== DG 18:1_20:1 ==

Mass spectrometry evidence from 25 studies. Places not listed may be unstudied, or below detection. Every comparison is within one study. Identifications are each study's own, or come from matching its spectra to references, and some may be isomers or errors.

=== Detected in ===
* liver (Mus musculus); 5 studies
* brain (Mus musculus); 2 studies
* basal ganglia (Mus musculus); 2 studies
* cerebellum (Mus musculus); 2 studies
* hippocampus (Mus musculus); 2 studies
* hypothalamus (Mus musculus); 2 studies
* medulla (Mus musculus); 2 studies
* midbrain (Mus musculus); 2 studies
* pons (Mus musculus); 2 studies
* thalamus (Mus musculus); 2 studies
* liver tumor (Mus musculus); 2 studies
* aerial parts (Arabidopsis thaliana); 1 study
* blood serum (Bos taurus); 1 study
* HEK293 cells (Homo sapiens); 1 study
* dried blood spots (Homo sapiens); 1 study
* blood serum (Homo sapiens); 1 study
* subcutaneous adipose tissue (Homo sapiens); 1 study
* visceral adipose tissue (Homo sapiens); 1 study
* stool (Homo sapiens); 1 study
* aortic valve (Homo sapiens); 1 study
* MCF-7 cells (Homo sapiens); 1 study
* T-47D cells (Homo sapiens); 1 study
* blood plasma (Homo sapiens); 1 study
* A549 cells (Homo sapiens); 1 study
* MIA PaCa-2 cells (Homo sapiens); 1 study
* PANC-1 cells (Homo sapiens); 1 study
* Hep3B cells (Homo sapiens); 1 study
* white adipose tissue (Homo sapiens); 1 study
* heart (Mus musculus); 1 study
* C2C12 cells (Mus musculus); 1 study
* adrenal gland (Mus musculus); 1 study
* brown adipose tissue (Mus musculus); 1 study
* kidney (Mus musculus); 1 study
* skeletal muscle (Mus musculus); 1 study
* small intestine (Mus musculus); 1 study
* white adipose tissue (Mus musculus); 1 study
* bone marrow-derived macrophages (Mus musculus); 1 study
* cerebral cortex (Mus musculus); 1 study
* olfactory bulb (Mus musculus); 1 study
* adipose tissue (Mus musculus); 1 study
* blood plasma (Mus musculus); 1 study
* inguinal adipose tissue (Mus musculus); 1 study
* perigonadal adipose tissue (Mus musculus); 1 study
* perigonadal white adipose tissue (Mus musculus); 1 study
* white adipose tissue (Myotis lucifugus); 1 study
* aerial parts (Oryza sativa); 1 study
* aerial parts (Solanum melongena); 1 study

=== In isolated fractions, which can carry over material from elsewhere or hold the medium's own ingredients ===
* skeletal muscle, mitochondria (Mus musculus); 1 study

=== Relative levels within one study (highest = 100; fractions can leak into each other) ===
* Mus musculus: medulla 100, pons 89, cerebellum 81, thalamus 57, down to olfactory bulb 12

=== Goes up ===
* fibrotic vs mildly diseased section, in tricuspid aortic valve tissue from female patients with fibro-calcific aortic valve disease: 2.2-fold (n=6)
* calcific vs mildly diseased section, in tricuspid aortic valve tissue from female patients with fibro-calcific aortic valve disease: 3.2-fold (n=6)
* calcific vs mildly diseased section, in tricuspid aortic valve tissue from male patients with fibro-calcific aortic valve disease: 1.9-fold (n=8)
* calcific vs mildly diseased section, in bicuspid aortic valve tissue from female patients with fibro-calcific aortic valve disease: 6-fold (n=4)
* calcific vs mildly diseased section, in bicuspid aortic valve tissue from male patients with fibro-calcific aortic valve disease: 4.3-fold (n=4)
* diabetes vs non-diabetic controls, in serum from older men: 2.7-fold (n=5)
* TLR2 ligand (48 h) vs untreated, in bone marrow-derived macrophages from male C57BL/6J mice: 3-fold (n=4)
* TLR3 ligand (48 h) vs untreated, in bone marrow-derived macrophages from male C57BL/6J mice: 4-fold (n=4)
* TLR4 ligand (48 h) vs untreated, in bone marrow-derived macrophages from male C57BL/6J mice: 5.8-fold (n=4)
* TLR7 ligand (48 h) vs untreated, in bone marrow-derived macrophages from male C57BL/6J mice: 5.5-fold (n=4)
* TLR9 ligand (48 h) vs untreated, in bone marrow-derived macrophages from male C57BL/6J mice: 5.8-fold (n=4)
* TLR9 ligand (24 h) vs untreated, in bone marrow-derived macrophages differentiated in culture from C57BL/6J mice: 1.6-fold (n=4)
* TLR2 ligand (48 h) vs untreated, in bone marrow-derived macrophages differentiated in culture from C57BL/6J mice: 1.6-fold (n=4)
* TLR7 ligand (48 h) vs untreated, in bone marrow-derived macrophages differentiated in culture from C57BL/6J mice: 2.6-fold (n=4)
* TLR9 ligand (48 h) vs untreated, in bone marrow-derived macrophages differentiated in culture from C57BL/6J mice: 2.3-fold (n=4)
* TLR2 ligand (48 h) vs untreated, wild type, in bone marrow-derived macrophages from C57BL/6J mice: 2.2-fold (n=4)
* TLR3 ligand (48 h) vs untreated, wild type, in bone marrow-derived macrophages from C57BL/6J mice: 1.8-fold (n=3)
* TLR2 ligand (48 h) vs untreated, in bone marrow-derived macrophages from C57BL/6J mice: 2.3-fold (n=4)
* TLR3 ligand (48 h) vs untreated, in bone marrow-derived macrophages from C57BL/6J mice: 2.2-fold (n=4)
* TLR4 ligand (48 h) vs untreated, in bone marrow-derived macrophages from C57BL/6J mice: 2.1-fold (n=4)
* TLR7 ligand (48 h) vs untreated, in bone marrow-derived macrophages from C57BL/6J mice: 2.9-fold (n=4)
* TLR9 ligand (48 h) vs untreated, in bone marrow-derived macrophages from C57BL/6J mice: 2.8-fold (n=4)
* TLR4 ligand vs untreated, in bone marrow-derived macrophages from C57BL/6J mice, wild-type: 2-fold (n=4)
* TLR4 ligand vs untreated, in IFNAR knockout cells, in bone marrow-derived macrophages from C57BL/6J mice, IFNAR knockout: 2.3-fold (n=4)
* diabetes vs non-diabetic controls, in dried blood spots from older men: 1.8-fold (n=5)
* Fads2 knockout vs wild type, in liver of 8-10 week old male C57BL/6J mice: 2.4-fold (n=3)
* chronic 10% CCl4 vs olive oil control, in liver of adult male mice: 2.6-fold (n=6)
* adipocyte-specific HSL knockout vs control, in perigonadal white adipose tissue of adult mice: 19-fold (n=4)

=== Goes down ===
* NRF2 Neh4,5 mutant vs luciferase construct, both with doxycycline, in human A549 lung cancer cells with doxycycline-inducible NRF2 shRNA and rescue construct: 1.6-fold (n=4)
* giredestrant (1 nM, 7 days) vs DMSO, in human MCF-7 breast cancer cells: 2.3-fold (n=4)
* giredestrant plus palbociclib (7 days) vs DMSO, in human MCF-7 breast cancer cells: 1.9-fold (n=4)
* giredestrant (1 nM, 7 days) vs DMSO, in human T-47D breast cancer cells: 2.2-fold (n=4)
* giredestrant plus palbociclib (7 days) vs DMSO, in human T-47D breast cancer cells: 5.7-fold (n=4)

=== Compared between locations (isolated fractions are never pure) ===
* cerebellum vs cerebral cortex, in brain regions of 92-week-old wild-type C57BL/6N mice: 3.2-fold higher (n=16)